# I79_006290, Sialic acid synthase, Cricetulus griseus

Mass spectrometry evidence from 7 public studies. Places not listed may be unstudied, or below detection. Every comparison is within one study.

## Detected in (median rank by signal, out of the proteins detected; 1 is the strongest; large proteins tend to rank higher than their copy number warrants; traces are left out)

- CHO cells	no. 260 of 1100 (1 study)
- CHO-K1 cells	no. 500 of 3700 (4 studies, 330 to 880)
- CHO-K1GS cells	no. 2200 of 4700 (1 study)

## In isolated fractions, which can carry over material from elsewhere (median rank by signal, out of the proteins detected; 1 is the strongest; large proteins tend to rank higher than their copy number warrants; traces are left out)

- CHO cells, culture medium	no. 320 of 1400 (1 study)
- CHO cells, subcellular fractions pooled	no. 1100 of 4600 (1 study)